Sars2 – Serine--tRNA ligase, mitochondrial, Mus musculus

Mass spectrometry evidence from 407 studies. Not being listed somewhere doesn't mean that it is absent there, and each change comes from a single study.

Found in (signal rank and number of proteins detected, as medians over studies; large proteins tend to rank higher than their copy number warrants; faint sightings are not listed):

rectus femoris muscle [#300 of 2700 (1 study)]
blood myeloid cells [#670 of 6000 (1 study)]
MIN6 cells [#920 of 8300 (1 study)]
naive CD8+ T cells [#860 of 4700 (2 studies, 510 to 1200)]
muscle-tendon junction [#940 of 3400 (1 study)]
spermatogonia [#1400 of 5900 (2 studies, 1200 to 1600)]
colon epithelium (Mus musculus with Citrobacter rodentium) [#1500 of 6300 (1 study)]
quadriceps muscle [#1400 of 4700 (2 studies, 660 to 2100)]
cardiomyocytes [#1500 of 5800 (2 studies, 1500 to 1600)]
naive CD4+ T cells [#1300 of 4200 (2 studies, 1200 to 1400)]
peritoneal macrophages [#1700 of 6800 (1 study)]
spinal cord neural stem cells [#1600 of 5400 (1 study)]
KPK cells [#1300 of 3700 (1 study)]
KP-1 cells [#1300 of 3600 (1 study)]
heart infarct border zone [#1200 of 2900 (1 study)]
heart left ventricle [#1500 of 4600 (4 studies, 1100 to 2200)]
skeletal muscle fibers [#970 of 1800 (1 study)]
gastrocnemius muscle [#1600 of 4300 (2 studies, 1300 to 1900)]
colon epithelial cells [#2000 of 6800 (3 studies, 1800 to 2100)]
diaphragm [#1900 of 6100 (1 study)]
primary myoblasts [#1800 of 5000 (2 studies, 1300 to 2300)]
brown adipose tissue [#1700 of 4600 (9 studies, middle half 1500 to 2600)]
hepatocytes [#2200 of 7100 (2 studies, 2100 to 2300)]
cardiac outflow tract [#2100 of 6200 (1 study)]
cerebellum [#2100 of 6200 (4 studies, 1800 to 4600)]
Neuro-2a cells [#2200 of 6900 (3 studies, 1500 to 2600)]
left ventricle [#1900 of 4800 (5 studies, 1100 to 2500)]
small intestine epithelium [#1900 of 4900 (1 study)]
corpus callosum [#2000 of 5100 (2 studies, 600 to 3400)]
late 2-cell embryo [#2000 of 5200 (2 studies, 1900 to 2100)]
late 1-cell embryo [#2000 of 5200 (2 studies, 1900 to 2200)]
dorsal root ganglion [#2500 of 7900 (3 studies, 2000 to 4100)]
soleus muscle [#2000 of 4800 (5 studies, 260 to 2500)]
B cells [#2200 of 6000 (3 studies, 1600 to 2200)]
activated splenocytes [#2000 of 5000 (1 study)]
MII oocytes [#2100 of 5200 (2 studies)]
osteoclasts [#1700 of 3400 (1 study)]
spermatocytes [#2400 of 7000 (1 study)]
heart [#2000 of 4400 (23 studies, middle half 1700 to 2200)]
marginal zone B cells [#2100 of 4900 (1 study)]
splenic marginal zone B cells [#2100 of 4900 (1 study)]
Purkinje cells [#1600 of 2600 (1 study)]
Th2 cells [#2600 of 7100 (1 study)]
LM3 cells [#2300 of 5800 (1 study)]
B16-F10 cells [#2600 of 7400 (1 study)]
thalamus [#2900 of 8800 (1 study)]
muscle [#1800 of 3500 (2 studies, 1300 to 2300)]
retinal progenitor cells [#2100 of 4700 (1 study)]
spleen B cells [#2400 of 5900 (2 studies, 2200 to 2600)]
kidney tubules [#2400 of 6100 (2 studies, 2400 to 2500)]
T cells [#2500 of 6100 (3 studies, 2200 to 4400)]
small cell lung cancer cells [#2400 of 5700 (1 study)]
CD8+ T cells [#2600 of 6700 (12 studies, middle half 2400 to 2900)]
intestinal organoids [#2300 of 5300 (2 studies, 2300 to 2400)]
IMG microglial cells [#2800 of 7700 (2 studies, 2100 to 3500)]
nucleus accumbens [#2400 of 5400 (1 study)]
right ventricle [#2300 of 4900 (3 studies, 1900 to 2600)]
reprogrammed hepatocytes [#2000 of 3800 (1 study)]
Th17 cells [#2500 of 6000 (1 study)]
activated B cells [#2900 of 7800 (2 studies, 2400 to 3400)]
lung tumor [#2200 of 4400 (1 study)]
spinal cord stem cell cultures [#2300 of 4900 (1 study)]
embryo head [#2800 of 7400 (1 study)]
cortical neurons (Mus musculus with West Nile virus) [#2300 of 4800 (1 study)]
blood progenitor cells [#3000 of 8300 (1 study)]
N9 microglia [#2700 of 6300 (1 study)]
tibialis anterior muscle [#1700 of 2500 (2 studies, 1400 to 2000)]
kidney medullary cells [#2200 of 4200 (1 study)]
embryonic stem cells [#2500 of 5300 (17 studies, middle half 2100 to 3000)]
anterior presomitic mesoderm [#3000 of 7500 (1 study)]
NSC-34 cells [#2700 of 6300 (1 study)]
pancreatic epithelial cells [#2600 of 5400 (1 study)]
posterior presomitic mesoderm [#3000 of 7400 (1 study)]
activated CD4+ T cells [#2400 of 4600 (2 studies, 2200 to 2600)]
jejunum [#3100 of 7600 (2 studies, 2700 to 3500)]
AML cells [#2700 of 5600 (1 study)]
kidney [#2700 of 5800 (18 studies, middle half 2300 to 3300)]
γδT17 cells [#2800 of 6100 (1 study)]
bone marrow pro/pre-B cells [#2300 of 4200 (1 study)]
neuroblastoma tumor [#3300 of 8200 (2 studies, 2700 to 3900)]
blastocyst [#2400 of 4400 (3 studies, 1700 to 2500)]
CGR8 cells [#2800 of 6000 (1 study)]
mIMCD-3 cells [#2600 of 5100 (2 studies, 2500 to 2700)]
prefrontal cortex [#2900 of 6200 (3 studies, 2500 to 2900)]
tendon [#2200 of 3600 (1 study)]
somites [#3200 of 7500 (1 study)]
ML-1 cells [#3100 of 7000 (1 study)]
left atrium [#2700 of 5300 (2 studies, 2300 to 3100)]
cortical cultures (Mus musculus with Human alphaherpesvirus 1) [#2400 of 4100 (1 study)]
adipose tissue [#3000 of 6500 (1 study)]
intestinal epithelial cells [#3200 of 7300 (1 study)]
brainstem [#2200 of 3300 (1 study)]
lung [#2900 of 5800 (5 studies, 1600 to 6500)]
right atrium [#2800 of 5500 (2 studies, 2200 to 3400)]
gastruloids [#2700 of 5000 (1 study)]
MH22a cells [#3000 of 6300 (1 study)]
frontal cortex [#2500 of 4200 (1 study)]
BMA3.1A7 cells [#2800 of 5500 (1 study)]
cortical neurons [#2800 of 5500 (5 studies, 2600 to 3200)]
J774A.1 cells [#3000 of 5900 (1 study)]
immortalized bone marrow-derived macrophages [#2900 of 5700 (2 studies, 2400 to 3400)]
oocytes [#2700 of 4800 (2 studies)]
skeletal muscle [#2800 of 5200 (4 studies, 1800 to 4300)]
pancreatic islets [#3600 of 8500 (2 studies, 3300 to 3900)]
subcutaneous adipose tissue [#3600 of 8700 (1 study)]
neural stem cells [#2500 of 4000 (3 studies, 2100 to 3700)]
spleen T cells [#2300 of 3300 (1 study)]
cecum [#2600 of 4200 (1 study)]
astrocytes [#3300 of 6800 (2 studies, 3000 to 3600)]
intestinal crypts [#2600 of 4100 (1 study)]
spinal cord macrophages [#3700 of 8400 (1 study)]
embryo [#3000 of 5700 (1 study)]
cortical cultures [#2600 of 4200 (1 study)]
liver [#3000 of 5400 (53 studies, middle half 2400 to 3200)]
CD4+ T cells [#3400 of 7100 (7 studies, 2900 to 4200)]
RAW264.7 cells [#3100 of 5700 (2 studies, 2600 to 3500)]
testis [#3100 of 5900 (5 studies, 470 to 5500)]
round spermatids [#3400 of 7000 (1 study)]
cultured hippocampal neurons [#2700 of 4400 (1 study)]
hematopoietic progenitor cells [#3300 of 6600 (1 study)]
hippocampus [#3000 of 5500 (17 studies, middle half 2200 to 3600)]
bEnd.3 cells [#3100 of 5600 (1 study)]
BV-2 cells [#3500 of 7100 (2 studies, 3100 to 3900)]
retina [#3200 of 5900 (4 studies, 1900 to 3500)]
lymph node T cells [#3500 of 7000 (1 study)]
head [#3200 of 5800 (1 study)]
brain [#3200 of 5900 (24 studies, middle half 2500 to 3500)]
GT1-7 cells [#2600 of 3700 (1 study)]
intestine [#2800 of 4500 (3 studies, 1200 to 4100)]
MutuDC cells [#3400 of 6400 (1 study)]
visceral adipose tissue [#4000 of 8700 (1 study)]
E0771 cells [#3300 of 6000 (1 study)]
cerebral cortex [#3500 of 6800 (7 studies, 1800 to 4300)]
AML12 cells [#3200 of 5600 (2 studies, 2100 to 4300)]
liver-recruited macrophages [#2900 of 4600 (1 study)]
midbrain [#3100 of 5100 (1 study)]
fibroblasts [#3400 of 6400 (2 studies, 3400 to 3500)]
striatum [#3500 of 6700 (4 studies, 2900 to 4300)]
immortalized macrophages [#3000 of 4900 (1 study)]
thymus [#3800 of 7800 (3 studies, 1700 to 4500)]
muscle stem cells [#3600 of 6900 (1 study)]
spleen [#3800 of 7500 (9 studies, middle half 3400 to 4400)]
embryonic cerebral cortex [#3400 of 6200 (2 studies, 3200 to 3600)]
pancreatic cancer organoids [#3100 of 5100 (1 study)]
ovary [#3900 of 7900 (1 study)]
cytotoxic T cells [#3600 of 6600 (5 studies, 3100 to 4100)]
preosteoclasts [#3300 of 5600 (1 study)]
Ba/F3 cells [#3200 of 5300 (2 studies, 2800 to 3700)]
splenic red pulp macrophages [#3600 of 6400 (1 study)]
bone marrow inflammatory monocytes [#3600 of 6700 (1 study)]
glomerulus [#3200 of 5300 (2 studies, 2900 to 3600)]
hypothalamus [#3800 of 7100 (3 studies, 3400 to 4400)]
NIH-3T3 cells [#3500 of 6200 (2 studies, 3500 to 3600)]
small intestine [#3500 of 6000 (2 studies, 2800 to 4200)]
bone marrow monocytes [#2900 of 4200 (1 study)]
bone marrow-derived macrophages [#3600 of 6500 (3 studies, 3500 to 4200)]
embryonic fibroblasts [#3800 of 6900 (9 studies, middle half 3500 to 4400)]
microglia [#3900 of 7400 (3 studies, 1700 to 4100)]
lung fibroblasts [#3900 of 7100 (1 study)]
cancer-associated fibroblasts [#3400 of 5500 (1 study)]
forebrain [#4000 of 7600 (1 study)]
C2C12 cells [#3600 of 6100 (2 studies, 2800 to 4400)]
proximal colon [#3600 of 5900 (1 study)]
mini-oocytes [#3600 of 6000 (1 study)]
ileum [#3700 of 6100 (1 study)]
large intestine [#4000 of 7300 (1 study)]
hippocampal neurons [#4000 of 7300 (2 studies, 3800 to 4300)]
distal colon [#3600 of 6000 (1 study)]
neural retina [#3500 of 5300 (1 study)]
cortical astrocytes [#4000 of 6500 (1 study)]
primary neurons [#4700 of 9200 (1 study)]
Hepa 1-6 cells [#3900 of 6100 (2 studies, 3100 to 4600)]
pluripotent stem cells [#4200 of 7000 (1 study)]
brain endothelial cells [#4100 of 6400 (2 studies, 3800 to 4300)]
hepatoma cells [#4800 of 8600 (1 study)]
glomeruli [#5200 of 9700 (1 study)]
stomach [#4700 of 7700 (3 studies, 4000 to 5700)]
pancreas [#4800 of 7900 (1 study)]
cultured microglia [#4600 of 7000 (1 study)]
bone marrow [#4800 of 7600 (2 studies, 4400 to 5200)]
podocytes [#4700 of 7400 (1 study)]
colon [#4900 of 7500 (5 studies, 800 to 5800)]
sciatic nerve [#4800 of 7200 (3 studies, 3000 to 4900)]
mammary xenograft tumor (Homo sapiens with Mus musculus) [#5200 of 8100 (1 study)]
gonadal white adipocytes [#5100 of 7600 (1 study)]

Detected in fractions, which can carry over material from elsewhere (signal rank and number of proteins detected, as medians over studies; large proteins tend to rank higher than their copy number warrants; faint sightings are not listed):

heart, mitochondria [#440 of 2100 (2 studies, 320 to 550)]
brown adipose tissue, mitochondria [#700 of 2900 (2 studies, 360 to 1000)]
liver, mitochondria [#600 of 2100 (2 studies, 590 to 610)]
bone marrow, membranes [#1200 of 8500 (1 study)]
heart left ventricle, soluble fraction [#1300 of 5500 (1 study)]
hippocampus, synaptosomes [#2200 of 8100 (1 study)]
cerebral cortex, synaptosomes [#2200 of 8100 (1 study)]
cerebral cortex, synaptoneurosomes [#2500 of 8600 (1 study)]

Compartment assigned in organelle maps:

mitochondrion [cortical neurons, primary neurons, liver, E14TG2a cells, RAW264.7 cells]

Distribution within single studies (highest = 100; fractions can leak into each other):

kidney 100, lung 47, thymus 44, spleen 36
BV-2 cells 100, cultured microglia 49, microglia 31
heart 100, small intestine 100, skeletal muscle 69, brain 62, down to lung 18
dorsal root ganglion 100, dorsal spinal cord 62, sciatic nerve 34, paw skin 25
fractions of 4T1 cells: blebbisomes 100, motile vesicles 88, 2800 g pellet 27, large extracellular vesicles 10

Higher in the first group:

single pre-implantation mouse embryos | FOXO inhibitor vs none, both under mTOR inhibitor for 5 days | 1.5× (n=4)
crude mitochondrial fraction from brown adipose tissue of adult mice | cold (6 °C) for 3 days vs thermoneutrality (30 °C) | 1.8× (n=3)
crude mitochondrial fraction from brown adipose tissue of adult mice | cold (6 °C) for 7 days vs thermoneutrality (30 °C) | 1.8× (n=3)
C2C12 mouse myoblast cells | Zbed6 knockout vs wild type | 1.6×
cultured mouse cells with wild-type ZNG1 | Beng50 vs untreated, wild-type cells | 1.5× (n=4)
mouse embryonic fibroblasts and early iPSC colonies during reprogramming with Yamanaka factors | day 3 vs day 0 of reprogramming, wild-type | 1.8× (n=3)
46C mouse embryonic stem cells | 2i + LIF medium vs serum + LIF medium | 1.5× (n=2)
gastrocnemius muscle of adult male mice | COX10 knockout vs wild type | 2.3× (n=3)
ultrapure mitochondria isolated from hearts of 17-week-old mice | Ssbp1 knockout vs control | 1.4× (n=5)
Percoll-purified mitochondria from hearts of mice | Mterf4 knockout vs control | 1.6× (n=4)
hippocampus of 10-week-old male mice | CMTR1 conditional knockout (Emx1-Cre) vs wild type | 1.4× (n=4)
immortalized mouse macrophages with CRISPR MARCKS knockout | LPS (6 h) vs untreated, in MARCKS knockout cells | 2.6× (n=3)
liver tissue of adult male C57BL/6N mice on a high-fat diet | IMT vs vehicle, both on a high-fat diet | 1.6× (n=3)
liver of mice | liver-specific Lonp1 knockout vs wild type | 1.6× (n=3)
cytoplasmic fraction of livers from 3-month-old C57BL/6 mice | p62 T352A knock-in vs p62 wild type, both with hepatocyte Atg7 knockout | 1.7×
mouse NIH/3T3 fibroblasts | cycloheximide vs control | 1.5× (n=4)
primary hepatocytes isolated from liver of adult male C57BL/6NTac mice and 2D-cultured vs liver of adult male C57BL/6NTac mice | 24 h 2D culture of primary hepatocytes vs whole liver | 3.5× (n=8)
subcutaneous white adipose tissue of male C57BL/6J mice | cold (5 °C) vs thermoneutral (30 °C), 3 weeks | 1.9× (n=5)

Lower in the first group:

CD19+ B cells sorted from lymph nodes of adult C57BL/6 mice | LPS and IL-4 (24 h) vs naive | 3.1× (n=3)
B cells purified from lymph nodes of adult C57BL/6 mice | anti-CD40 (40 h) vs naive | 1.6× (n=3)
B cells purified from lymph nodes of adult C57BL/6 mice | anti-CD40 + IL-4 (40 h) vs naive | 1.6× (n=3)
B cells purified from lymph nodes of adult C57BL/6 mice | anti-IgM (40 h) vs naive | 1.7× (n=3)
B cells purified from lymph nodes of adult C57BL/6 mice | anti-IgM + anti-CD40 (40 h) vs naive | 1.7× (n=3)
in vitro activated cytotoxic T lymphocytes from mouse, maintained in IL-2 | Usp30 knockout vs wild type, IL-2 maintained | 3.6× (n=4)
in vitro activated cytotoxic T lymphocytes from mouse, maintained in IL-2 | Usp30 knockout vs wild type, both restimulated with anti-CD3 for 4.5 h | 3.3× (n=4)
in vitro activated cytotoxic T lymphocytes from mouse, maintained in IL-2 | Usp30 knockout vs wild type, both restimulated with anti-CD3 for 4.5 h plus cycloheximide | 5.1× (n=4)
mouse E14Tg2a embryonic stem cells | serum/LIF steady state vs 2iL ground state | 1.6× (n=3)
immortalized bone-marrow-derived macrophages from mice | Pam3CSK4 (100 ng/mL, 6 h) vs untreated | 4.7× (n=3)
immortalized bone-marrow-derived macrophages from mice | Pam3CSK4 priming then transfected Kdo2-lipid A vs untreated | 9.8× (n=3)
immortalized bone-marrow-derived macrophages from mice | Pam3CSK4 priming then transfected lipid IVa vs untreated | 9.7× (n=3)
mitochondria isolated from liver of adult C3H/HeJ mice | DEN-induced tumor vs saline-treated liver | 4.8× (n=8)
liver of BALB/c nude mice | SEKI melanoma xenograft cachexia vs tumour-free controls, females | 1.4× (n=2)
liver of BALB/c nude mice | SEKI melanoma xenograft cachexia vs tumour-free controls, males | 1.3× (n=2)
liver of mice | advanced NASH (fibrotic) vs normal | 1.8× (n=8)
cytoplasmic fraction of livers from 3-month-old C57BL/6 mice | hepatocyte-specific Atg7 knockout vs control | 1.7×
cultured primary mouse mast cells | IgE and IL-4 vs untreated | 1.7× (n=4)
right ventricle of mice | Pkp2 conditional knockout vs control | 1.5× (n=5)

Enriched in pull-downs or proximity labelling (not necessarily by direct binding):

antibody-guided proximity-labeling pull-downs from mouse RAW264.7 macrophage cells | SSBP1 antibody vs PABPC1 antibody | 3× (n=3)

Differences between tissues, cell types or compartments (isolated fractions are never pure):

extracellular vesicles from mouse 4T1 breast cancer cells | MoVes vs small EVs | quantified only in MoVes (n=3)
extracellular vesicles from mouse 4T1 breast cancer cells | MoVes vs large EVs | 7.9× higher (n=3)
Mus musculus | dorsal spinal cord vs dorsal root ganglia | 1.6× lower (n=6)
Mus musculus | kidney vs brain | 1.4× higher (n=2)
heart tissue of mice | left atrium vs left ventricle | 1.6× lower (n=3)
Mus musculus | lung vs kidney | 2.5× lower (n=3)
Mus musculus nuclear extract | lung vs liver, ZT10 | 3.2× lower (n=3)
mouse neural stem cells | nucleus vs whole cell input | 1.7× lower (n=4)
heart tissue of mice | right atrium vs right ventricle | 1.5× lower (n=3)
soleus muscle of mice, dissected into parts | tendon vs central muscle | 4.3× higher (n=4)